# mylk2, myosin light chain kinase 2 in Danio rerio

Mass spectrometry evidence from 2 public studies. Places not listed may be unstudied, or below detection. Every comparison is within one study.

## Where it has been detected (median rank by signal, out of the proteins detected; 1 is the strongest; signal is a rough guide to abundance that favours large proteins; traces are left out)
- ventricle [#560 of 5000 (1 study)]
- atrium [#670 of 5300 (1 study)]

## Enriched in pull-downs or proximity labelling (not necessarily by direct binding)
- half-decellularized vs native whole ventricles, in ventricles of adult zebrafish hearts: quantified only in half decellularized (n=3)